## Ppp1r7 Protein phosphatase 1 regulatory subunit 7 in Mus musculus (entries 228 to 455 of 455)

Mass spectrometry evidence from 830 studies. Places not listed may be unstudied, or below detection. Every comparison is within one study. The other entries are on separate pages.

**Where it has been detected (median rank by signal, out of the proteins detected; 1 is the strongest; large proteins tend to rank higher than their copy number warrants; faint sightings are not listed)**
  forepaw: no. 1100 of 3500 (1 study)
  reprogrammed hepatocytes: no. 1200 of 3800 (1 study)
  Paneth cells: no. 1300 of 4600 (1 study)
  bone marrow neutrophils: no. 1200 of 3700 (4 studies, 630 to 1500)
  paw skin: no. 1600 of 6900 (2 studies)
  liver: no. 1400 of 4900 (82 studies, middle half 1100 to 1600)
  muscle stem cells: no. 1500 of 5900 (2 studies, 1200 to 1800)
  naive CD4+ T cells: no. 1100 of 3500 (4 studies, 750 to 1700)
  subcutaneous white adipose tissue: no. 1500 of 6100 (3 studies, 1200 to 2200)
  pelvis: no. 1500 of 6100 (1 study)
  J774A.1 cells: no. 1500 of 5900 (1 study)
  kidney (Mus musculus with Mouse kidney parvovirus): no. 900 of 2100 (1 study)
  right atrium: no. 1500 of 5500 (2 studies, 1200 to 1800)
  Paneth cells (Mus musculus with Salmonella enterica): no. 1400 of 4600 (1 study)
  Hoxb8-derived macrophages: no. 1500 of 5100 (2 studies, 900 to 2000)
  stomach: no. 1800 of 7700 (3 studies, 1500 to 1900)
  calvarial osteoblasts: no. 1400 of 4800 (1 study)
  alveolar macrophages: no. 1300 of 4000 (1 study)
  synovial fluid: no. 910 of 2000 (1 study)
  CT26 cells: no. 950 of 2100 (1 study)
  flexor digitorum brevis muscle: no. 840 of 1700 (1 study)
  blood plasma: no. 910 of 1900 (2 studies, 870 to 950)
  neural progenitor cells: no. 1000 of 2400 (3 studies, 470 to 1200)
  CLU177 cells: no. 1300 of 4100 (1 study)
  leukemia stem cells: no. 1600 of 6100 (2 studies, 1100 to 2200)
  spermatogonia: no. 1600 of 5900 (2 studies, 1500 to 1800)
  CGR8 cells: no. 1600 of 6000 (1 study)
  Neuro-2a cells: no. 1500 of 5200 (4 studies, 830 to 3000)
  colon: no. 1200 of 3300 (12 studies, middle half 1100 to 1300)
  tenocytes: no. 1700 of 6200 (1 study)
  gonadal white adipocytes: no. 1900 of 7600 (1 study)
  aortic arch: no. 960 of 1900 (2 studies, 690 to 1200)
  mesangial cells: no. 1300 of 3500 (1 study)
  TtT/GF cells: no. 970 of 2000 (1 study)
  colonic mucus: no. 850 of 1500 (1 study)
  left atrium: no. 1600 of 5300 (2 studies, 1200 to 2000)
  brain endothelial cells: no. 1400 of 4300 (5 studies, 1400 to 1600)
  Hoxb8-derived neutrophils: no. 1400 of 3900 (1 study)
  MH22a cells: no. 1800 of 6300 (1 study)
  Pfa1 cells: no. 1400 of 4100 (1 study)
  cancer-associated fibroblasts: no. 1700 of 5500 (1 study)
  lacrimal gland: no. 860 of 1500 (1 study)
  pancreatic islets: no. 1700 of 5900 (5 studies, 1100 to 1900)
  kidney: no. 1600 of 5100 (25 studies, middle half 1200 to 1800)
  hepatocytes: no. 1400 of 3900 (5 studies, 250 to 4300)
  tear fluid: no. 830 of 1300 (2 studies, 740 to 920)
  KPK cells: no. 1400 of 3700 (1 study)
  C2C12 myotubes: no. 1400 of 3700 (4 studies, 1100 to 2100)
  renal proximal tubule cells: no. 1100 of 2000 (1 study)
  muscle satellite cells: no. 1200 of 2700 (1 study)
  lung adenocarcinoma cells: no. 1700 of 5500 (1 study)
  bone marrow monocytes: no. 1500 of 4100 (1 study)
  cochlea: no. 910 of 1500 (1 study)
  pancreatic cancer cells: no. 2000 of 7100 (1 study)
  cortical projection neurons: no. 900 of 1400 (1 study)
  skin: no. 1200 of 2600 (4 studies, 700 to 1600)
  NSC-34 cells: no. 1900 of 6300 (1 study)
  naive CD8+ T cells: no. 1700 of 4700 (2 studies, 1100 to 2200)
  γδT17 cells: no. 1900 of 6100 (1 study)
  cerebrospinal fluid: no. 1100 of 2200 (3 studies, 1100 to 1400)
  MPC3 cells: no. 1200 of 2500 (1 study)
  cecum: no. 1600 of 4200 (1 study)
  mIMCD-3 cells: no. 1800 of 5100 (2 studies, 1600 to 1900)
  distal colon: no. 1900 of 6000 (1 study)
  bone marrow inflammatory monocytes: no. 2100 of 6700 (1 study)
  Hepa 1-6 cells: no. 2000 of 6100 (2 studies, 1800 to 2300)
  ear dermis: no. 1100 of 2000 (1 study)
  ileum: no. 2000 of 6100 (1 study)
  prostate: no. 1400 of 3100 (2 studies, 1300 to 1600)
  back skin dermis: no. 1100 of 1900 (1 study)
  tibialis anterior muscle: no. 1200 of 2000 (3 studies, 820 to 1300)
  bone marrow-derived dendritic cells: no. 1500 of 3200 (1 study)
  MEF cells: no. 1900 of 5100 (1 study)
  proximal colon: no. 2100 of 5900 (1 study)
  osteoclasts: no. 1600 of 3400 (1 study)
  calvaria: no. 1800 of 4600 (1 study)
  small intestine epithelium: no. 1800 of 4200 (2 studies, 1000 to 2600)
  aortic root: no. 1400 of 2400 (1 study)
  primary myoblasts: no. 2000 of 5000 (2 studies, 1400 to 2600)
  colon epithelial cells: no. 2100 of 5800 (4 studies, 1200 to 2400)
  tail tendon: no. 1400 of 2300 (1 study)
  granulosa cells: no. 1700 of 3200 (1 study)
  bone marrow-derived macrophages (Mus musculus with Mycobacterium avium): no. 1400 of 2100 (1 study)
  cerebral microvessels: no. 1500 of 2300 (1 study)
  saliva: no. 1700 of 2700 (1 study)
  Hoxb8-FL cells: no. 1700 of 2600 (1 study)
  lymph node fibroblastic reticular cells: no. 1700 of 2800 (1 study)
  superior mesenteric artery: no. 1600 of 2400 (1 study)
  liver-recruited macrophages: no. 2200 of 4600 (1 study)
  GT1-7 cells: no. 2000 of 3700 (1 study)
  Pfa1 embryonic fibroblasts: no. 1800 of 2800 (1 study)
  blood myeloid cells: no. 2700 of 6000 (1 study)
  intestinal epithelial cells: no. 3000 of 7300 (1 study)
  RAW264.7 cells (Mus musculus with Streptococcus suis): no. 1900 of 2800 (1 study)
  mammary xenograft tumor (Homo sapiens with Mus musculus): no. 3200 of 8100 (1 study)
  kidney tubules: no. 2900 of 6100 (2 studies, 2800 to 3000)
  hippocampal graft (Homo sapiens with Mus musculus): no. 3300 of 7600 (1 study)
  KP-1 cells: no. 2300 of 3600 (1 study)
  gastric epithelial cells: no. 2900 of 4400 (1 study)
  lineage-negative bone marrow cells: no. 2800 of 4000 (1 study)
  kidney medullary cells: no. 2900 of 4200 (1 study)
  colon epithelium (Mus musculus with Citrobacter rodentium): no. 3800 of 6300 (1 study)

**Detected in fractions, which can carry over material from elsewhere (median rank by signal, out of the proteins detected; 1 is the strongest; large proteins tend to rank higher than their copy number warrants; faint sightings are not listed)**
  cortical neuron neurites, neurites: no. 290 of 4500 (1 study)
  hippocampus, cytosol: no. 430 of 7800 (1 study)
  mesothelial cells, cytosol: no. 360 of 4200 (1 study)
  cerebral cortex, cytosol: no. 520 of 8200 (1 study)
  triceps brachii muscle, soluble fraction: no. 150 of 720 (1 study)
  hippocampus, soluble fraction: no. 240 of 1500 (1 study)
  cortical cultures, culture medium (Mus musculus with Human alphaherpesvirus 1): no. 330 of 2600 (1 study)
  gastrocnemius muscle, soluble fraction: no. 430 of 4300 (1 study)
  striatum, extracellular vesicles: no. 200 of 790 (1 study)
  brain, synaptoneurosomes: no. 480 of 4300 (1 study)
  bone marrow, cytoplasm: no. 630 of 7300 (1 study)
  8661 pancreatic cancer cells, culture medium: no. 390 of 2600 (1 study)
  striatum, synaptosomes: no. 710 of 7800 (1 study)
  cortical neuron soma, soma: no. 640 of 5800 (1 study)
  small intestinal epithelial cells, cytosol: no. 630 of 4900 (1 study)
  striatum synaptosomes, synaptosomes: no. 450 of 2500 (1 study)
  SCLC cells, extracellular vesicles: no. 440 of 2300 (1 study)
  skeletal muscle, cytosol: no. 360 of 1500 (1 study)
  cerebral cortex, synaptosomes: no. 780 of 6400 (2 studies, 610 to 950)
  C2C12 cells, cytoplasm: no. 850 of 6900 (1 study)
  9091 pancreatic cancer cells, culture medium: no. 550 of 2700 (1 study)
  hippocampus, FACS-sorted mossy fiber synaptosomes: no. 530 of 2400 (1 study)
  brain, membranes: no. 620 of 3200 (3 studies, 280 to 1000)
  embryonic fibroblasts, cytoplasm: no. 490 of 2000 (1 study)
  hippocampus, synaptosomes: no. 780 of 4900 (4 studies, 540 to 1200)
  retina photoreceptor segments, photoreceptor segments: no. 620 of 3000 (1 study)
  cortical cultures, culture medium: no. 570 of 2500 (1 study)
  brain, extracellular vesicles: no. 530 of 2100 (1 study)
  T-cell blasts, exosomes: no. 640 of 3100 (1 study)
  synaptosomes: no. 640 of 3000 (1 study)
  hippocampus, P2 membrane fraction: no. 640 of 2900 (1 study)
  brain microvessels, microvascular fragments: no. 1200 of 9100 (1 study)
  liver, post-nuclear supernatant: no. 770 of 3800 (1 study)
  bone marrow neutrophils, neutrophil extracellular traps: no. 870 of 4600 (1 study)
  brain, synaptic vesicles: no. 720 of 3100 (1 study)
  cerebral cortex, synaptoneurosomes: no. 1200 of 8600 (1 study)
  stem cells, chromatin: no. 870 of 4300 (1 study)
  retina outer nuclear layer, outer nuclear layer: no. 760 of 3200 (1 study)
  heart, membranes: no. 980 of 4900 (1 study)
  iKras PDAC cells, OOPS organic phase: no. 730 of 2600 (1 study)
  bone marrow neutrophils, neutrophil extracellular traps (Mus musculus with SFTS virus): no. 930 of 4200 (1 study)
  pancreatic cancer cells, culture medium: no. 760 of 2800 (1 study)
  skeletal muscle, soluble fraction: no. 810 of 3100 (1 study)
  gonadal white adipocytes, culture medium: no. 1200 of 6900 (1 study)
  hepatic stellate cells, cytosol: no. 830 of 3100 (1 study)
  embryonic stem cells, chromatin: no. 1300 of 7900 (1 study)
  brain and spinal cord, myelin: no. 1000 of 4400 (1 study)
  embryonic stem cells, cytosol: no. 880 of 3300 (1 study)
  primary myoblasts, cytoplasm: no. 980 of 3800 (1 study)
  MH-S cells, extracellular vesicles: no. 1100 of 4300 (1 study)
  T-cell blasts, T-cell immunological synaptosomes: no. 940 of 3300 (1 study)
  pancreas, soluble fraction: no. 1000 of 4000 (1 study)
  astrocytes, culture medium: no. 960 of 3400 (1 study)
  bone marrow, membranes: no. 1600 of 8900 (1 study)
  liver, cytoplasm: no. 1400 of 6600 (1 study)
  inferior colliculus, synaptosome-enriched P2 fraction: no. 1200 of 4700 (1 study)
  embryonic stem cells, nucleus: no. 1200 of 4200 (1 study)

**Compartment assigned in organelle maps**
  actin-binding proteins (UniProt gives nucleus): cortical neurons, primary neurons
  cytosol (UniProt gives nucleus): E14TG2a cells
  cytoplasm (UniProt gives nucleus): liver

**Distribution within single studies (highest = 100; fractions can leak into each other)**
  brain 100, liver 43, kidney 40
  thymus 100, spleen 65, lung 16, kidney 3
  brain 100, liver 44, kidney 37
  brain 100, heart 68, skeletal muscle 66, small intestine 47, down to stomach 27
  sciatic nerve 100, dorsal spinal cord 94, dorsal root ganglion 46, paw skin 43
  fractions of neural stem cells: cytosol 100, whole 43, nucleus 6
  fractions of 4T1 cells: small extracellular vesicles 100, large extracellular vesicles 88, 2800 g pellet 83, blebbisomes 56, down to motile vesicles 35

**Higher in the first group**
  12 days after Trypanosoma brucei brucei infection vs before infection, in haptoglobin-knockout mice — blood plasma of haptoglobin-knockout mice — 2.3-fold (n=3)
  4 weeks vs 1 week of age — brain of C57BL/6J mice — 1.7-fold (n=9)
  insulin glargine vs vehicle, in Atm knockout — cerebellum of adult mice — 1.7-fold (n=3)
  unilateral ureteral obstruction vs sham operation — kidney of adult mice — 2.8-fold (n=5)
  hepatocyte-specific Atg7 knockout vs control — cytoplasmic fraction of livers from 3-month-old C57BL/6 mice — 1.5-fold
  hepatocyte Atg7 knockout with p62 S351A vs control — cytoplasmic fraction of livers from 3-month-old C57BL/6 mice — 1.5-fold
  lorlatinib vs DMSO — mouse lung tumor-derived cells expressing Eml4-Alk variant 3 — 3.1-fold (n=4)
  Neisseria OMVs (50 µg/mL, 24 h) vs PBS — mouse macrophages in culture — 1.6-fold (n=3)
  round spermatids vs late diplotene spermatocytes — sorted male germ cells from mouse testis — 1.6-fold (n=3)

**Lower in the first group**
  angiotensin II infusion vs saline — aorta segments of adult male Ldlr-/- mice — 1.9-fold (n=48)
  blastocyst vs full-grown oocyte — blastocysts from C57BL/6J female x PWK/PhJ male mice, cultured in vitro from 8-cell embryos vs full-grown oocytes of C57BL/6J female mice — 1.7-fold (n=2)
  Compound 27 Elovl1 inhibitor (7 days) vs vehicle — membrane fraction of bone marrow cells from INR leukemic mice co-cultured with bone marrow endothelial cells — 1.6-fold (n=3)
  CD3/CD28 activation for 48 h vs non-stimulated, empty vector — primary CD4+ T cells from mice transduced with an empty vector — 1.6-fold (n=4)
  wild-type C. rodentium-attached cells (6 dpi) vs uninfected — EpCAM+ colonic epithelial cells sorted from distal colon of C57BL/6 mice — 2-fold (n=3)
  CRM12 C. rodentium-attached cells (6 dpi) vs uninfected — EpCAM+ colonic epithelial cells sorted from distal colon of C57BL/6 mice — 2.2-fold (n=3)
  CYLD-deficient vs wild-type, day 3 of reprogramming — mouse embryonic fibroblasts and early iPSC colonies during reprogramming with Yamanaka factors — 1.9-fold (n=3)
  CYLD-deficient vs wild-type, day 4 of reprogramming — mouse embryonic fibroblasts and early iPSC colonies during reprogramming with Yamanaka factors — 2.1-fold (n=3)
  wild-type Citrobacter rodentium infection vs uninfected — intestinal epithelial cells isolated from the colon of mice — 1.5-fold (n=2)
  osmotic stress (sucrose 450 mosm/L, 24 h) vs control medium, both Bpgm knockdown — mouse embryonic fibroblast (MEF) cells — 1.7-fold (n=5)
  valinomycin with oleic acid vs valinomycin alone — mouse NIH-3T3 fibroblasts — 1.8-fold (n=3)
  zygotene vs leptotene spermatocytes — sorted male germ cells from mouse testis — 1.9-fold (n=3)
  smooth muscle-specific LRP1 knockout vs wild type — superior mesenteric artery of 14-week-old mice — 1.5-fold (n=4)

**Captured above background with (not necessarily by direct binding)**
  PP1γ antibody pull-down vs IgG control — anti-PP1γ immunoprecipitation from testis of adult C57BL/6 mice — quantified only in PP1γ IP (n=3)

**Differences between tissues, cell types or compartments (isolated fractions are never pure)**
  MoVes vs small EVs — extracellular vesicles from mouse 4T1 breast cancer cells — 2.4-fold lower (n=3)
  MoVes vs large EVs — extracellular vesicles from mouse 4T1 breast cancer cells — 2.8-fold lower (n=3)
  pericentric heterochromatin vs whole nuclei, brain — Mus musculus brain — quantified only in brain nuclei (n=3)
  brain capillary fraction vs whole brain lysate — Mus musculus — 3.5-fold lower (n=4)
  isolated brain endothelial cells vs full brain tissue — Mus musculus — 2.5-fold lower (n=4)
  cerebellum vs hippocampus, males — Mus musculus synaptic membranes — 2.1-fold higher (n=4)
  dorsal spinal cord vs dorsal root ganglia — Mus musculus — 2.1-fold higher (n=6)
  kidney vs brain — Mus musculus — 2.5-fold lower (n=2)
  kidney vs brain — Mus musculus — 2.7-fold lower (n=2)
  kidney vs liver, ZT4 — Mus musculus nuclear extract — 2-fold higher (n=3)
  kidney vs liver, ZT7 — Mus musculus nuclear extract — 2.6-fold higher (n=3)
  liver vs brain — Mus musculus — 2.3-fold lower (n=2)
  lung vs kidney — Mus musculus — 5-fold higher (n=3)
  lung vs liver, ZT7 — Mus musculus nuclear extract — 6.3-fold higher (n=3)
  nucleus vs whole cell input — mouse neural stem cells — 7.2-fold lower (n=4)
  nucleus vs cytosol — mouse neural stem cells — 17-fold lower (n=4)
  exosomes vs parental cell lysate — Mus musculus T-cell blasts — 2.1-fold higher (n=3)

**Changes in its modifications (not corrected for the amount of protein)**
  S12 phosphorylation (Q3UM45): JAK2 V617F vs wild-type JAK2, both untreated — mouse Ba/F3 pro-B cells expressing JAK2 — 2.8-fold higher (n=4)
  S12 phosphorylation (Q3UM45): cisplatin (5 µM, 4 h) vs untreated — mouse embryonic stem cells grown in SILAC medium — 2.6-fold higher (n=6)
  S12 phosphorylation (Q3UM45): etoposide (0.5 µM, 4 h) vs untreated — mouse embryonic stem cells grown in SILAC medium — 12-fold higher (n=2)
  S12 phosphorylation (UID45881): 0.1 Gy X-rays vs unirradiated, 0.5 h after irradiation — mouse IB10 embryonic stem cells — 1.9-fold higher (n=6)
  S12 phosphorylation (UID45881): 1 Gy X-rays vs unirradiated, 0.5 h after irradiation — mouse IB10 embryonic stem cells — 5.5-fold higher (n=6)
  S12 phosphorylation (Q3UM45): high KCl (56 mM, 5 min) vs low KCl (5.6 mM, 5 min) — cultured hippocampal neurons from mouse embryos (DIV21) — 1.6-fold higher (n=4)
  S12 phosphorylation (Q3UM45): 15 Gy irradiation vs no irradiation, PARPi-naive tumours — BRCA1-deficient KB1P mammary tumours of mice — 5.4-fold higher (n=12)
  S12 phosphorylation (Q3UM45): BVD-523 vs no inhibitor, Erk1 R84S, day 3 — mouse NIH3T3 cell clones stably expressing human Erk1 — 2.6-fold higher (n=3)
  S24 phosphorylation (Q3UM45): EPO vs untreated, wild-type JAK2 — mouse Ba/F3 pro-B cells expressing JAK2 — 2-fold lower (n=4)
  S27 phosphorylation (Q3UM45): EPO vs untreated, wild-type JAK2 — mouse Ba/F3 pro-B cells expressing JAK2 — 1.5-fold lower (n=4)
  S27 phosphorylation (Q3UM45): day 3 vs day 1 after plating, Erk1 R84H — mouse NIH3T3 cell clones stably expressing human Erk1 — 7.8-fold higher (n=3)
  S45 and/or S48 phosphorylation (Q3UM45): chronic insulin vs untreated, both insulin-stimulated — mouse 3T3-L1 adipocytes differentiated in culture — 1.6-fold higher (n=4)
  S45 and/or S48 phosphorylation (Q3UM45): dexamethasone vs untreated, both insulin-stimulated — mouse 3T3-L1 adipocytes differentiated in culture — 5.6-fold higher (n=4)
  S45 and/or S48 phosphorylation (Q3UM45): antimycin A vs untreated, both insulin-stimulated — mouse 3T3-L1 adipocytes differentiated in culture — 16-fold higher (n=4)
  S45 and/or S48 phosphorylation (Q3UM45): dexamethasone vs untreated, both unstimulated — mouse 3T3-L1 adipocytes differentiated in culture — 4.9-fold higher (n=4)
  S45 and/or S48 phosphorylation (Q3UM45): antimycin A vs untreated, both unstimulated — mouse 3T3-L1 adipocytes differentiated in culture — 14-fold higher (n=4)
  S48 phosphorylation (Q3UM45): long-acting glucagon analogue vs vehicle, wild type on high-fat diet — liver of mice — 2.6-fold lower (n=4)
  Y358 phosphotyrosine (Q3UM45): Fgfr2 lacking exon 18 vs full-length Fgfr2 — mouse NMuMG mammary epithelial cells stably expressing the indicated construct — 2.5-fold lower (n=3)